== SQSTM1/p62 co-immunoprecipitation versus control IgG in trisomy 13 human HCT116 cells ==

These HCT116 colon carcinoma cells carry an extra copy of chromosome 13, introduced by microcell-mediated chromosome transfer. Such chromosome gains overload protein quality control and lead to cytosolic p62-positive bodies. p62 was immunoprecipitated from vehicle (DMSO)-treated cells and compared with a non-specific mouse IgG pull-down.

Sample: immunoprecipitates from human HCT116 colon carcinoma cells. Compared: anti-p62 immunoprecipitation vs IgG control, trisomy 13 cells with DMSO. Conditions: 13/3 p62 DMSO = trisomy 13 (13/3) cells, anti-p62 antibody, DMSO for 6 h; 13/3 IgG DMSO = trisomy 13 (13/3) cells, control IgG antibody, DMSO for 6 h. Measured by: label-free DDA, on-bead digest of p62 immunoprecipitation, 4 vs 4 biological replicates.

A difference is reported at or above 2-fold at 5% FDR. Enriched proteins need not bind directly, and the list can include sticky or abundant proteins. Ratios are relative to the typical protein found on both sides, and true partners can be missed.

Of 919 proteins tested, 21 were enriched.

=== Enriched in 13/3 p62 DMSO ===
- SQSTM1 (Sequestosome-1); 1500-fold, 4/4 agree, q=6e-10
- NIPSNAP2 (Protein NipSnap homolog 2); 7.7-fold, 4/4 agree, q=0.0006
- H3-3A/H3-5 (Histone H3.3); 6.9-fold, 4/4 agree, q=0.01
- NIPSNAP1 (Protein NipSnap homolog 1); 3.8-fold, 4/4 agree, q=0.006

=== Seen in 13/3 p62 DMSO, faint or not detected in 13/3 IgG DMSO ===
- TMEM160 (Transmembrane protein 160); 4/4 replicates
- TRIM21 (E3 ubiquitin-protein ligase TRIM21); 4/4 replicates
- SRP9 (Signal recognition particle 9 kDa protein); 4/4 replicates
- RAVER1 (Ribonucleoprotein PTB-binding 1); 4/4 replicates
- CD44 (CD44 antigen); 4/4 replicates
- RBM12B (RNA-binding protein 12B); 4/4 replicates
- MVP (Major vault protein); 4/4 replicates
- RCN2 (Reticulocalbin-2); 4/4 replicates
- SLC25A4 (ADP/ATP translocase 1); 4/4 replicates
- NDUFS2 (NADH dehydrogenase [ubiquinone] iron-sulfur protein 2, mitochondrial); 4/4 replicates
- CCT6A (T-complex protein 1 subunit zeta); 4/4 replicates
- GPC1 (Glypican-1); 4/4 replicates
- SAMHD1 (Deoxynucleoside triphosphate triphosphohydrolase SAMHD1); 4/4 replicates
- CIRBP (Cold-inducible RNA-binding protein); 4/4 replicates
- DDX1 (ATP-dependent RNA helicase DDX1); 4/4 replicates
- RNGTT (mRNA-capping enzyme); 4/4 replicates
- KEAP1 (Kelch-like ECH-associated protein 1); 4/4 replicates

NIPSNAP2 and NIPSNAP1 are among the top enrichments. The E3 ligase TRIM21, which ubiquitinates p62, was detected only with the p62 antibody, as were the mitochondrial proteins SLC25A4 and NDUFS2.